# TG 16:1_40:10

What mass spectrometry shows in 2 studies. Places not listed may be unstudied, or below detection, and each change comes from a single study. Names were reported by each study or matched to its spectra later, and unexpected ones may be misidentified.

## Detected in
liver (Mus musculus): 1 study
liver tumor (Mus musculus): 1 study

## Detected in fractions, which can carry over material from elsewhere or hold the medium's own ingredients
SH-SY5Y cells, endolysosomes (Homo sapiens): 1 study

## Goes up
liver of adult male C57BL/6N mice; high fat diet vs control diet, both PBS injected: 5.9x (n=4)